## PP_1663 – Dehydrogenase, Pseudomonas putida

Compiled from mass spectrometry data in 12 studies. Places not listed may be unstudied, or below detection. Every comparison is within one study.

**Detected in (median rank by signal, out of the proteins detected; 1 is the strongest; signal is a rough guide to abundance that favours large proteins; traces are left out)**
cultured cells	rank 810 of 2100 (12 studies, middle half 620 to 960)

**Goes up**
24 h vs 8 h in tubes — Pseudomonas putida KT2440 engineered strain 2595 — 1.8-fold (n=3)
48 h vs 8 h in tubes — Pseudomonas putida KT2440 engineered strain 2595 — 1.9-fold (n=3)

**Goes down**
p-coumarate added to D-alanine and L-malate vs D-alanine and L-malate alone — engineered Pseudomonas putida KT2440 strain grown in M9 minimal medium — 1.6-fold (n=3)
48 h vs 8 h in deepwell plates — Pseudomonas putida KT2440 engineered strain 2595 — 12-fold (n=3)
0.5 uM PQQ vs DMSO, start-phase culture — Pseudomonas putida KT2440 cells — 2.1-fold (n=4)
50 uM PQQ vs DMSO, start-phase culture — Pseudomonas putida KT2440 cells — 3.5-fold (n=4)

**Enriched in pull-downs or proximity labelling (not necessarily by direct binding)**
PQQ2 probe vs native PQQ — Pseudomonas putida KT2440 cells labeled in situ and enriched on streptavidin — 3.5-fold (n=4)
PQQ4 probe vs native PQQ — Pseudomonas putida KT2440 cells labeled in situ and enriched on streptavidin — 3.1-fold (n=4)